fabH Beta-ketoacyl-[acyl-carrier-protein] synthase III in Bordetella pertussis

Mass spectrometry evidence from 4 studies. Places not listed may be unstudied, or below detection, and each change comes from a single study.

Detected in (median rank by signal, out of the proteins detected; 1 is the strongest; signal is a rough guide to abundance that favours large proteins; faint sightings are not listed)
- cultured cells [no. 330 of 1500 (4 studies, 230 to 420)]

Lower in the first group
- Bordetella pertussis Tohama I cultured in Steiner-Scholte medium; hfq deletion vs wild type, both in iron-depleted medium: 1.8× (n=4)
- Bordetella pertussis Tohama I cultured in Steiner-Scholte medium; iron-depleted vs iron-replete medium, hfq mutant: 2.1× (n=4)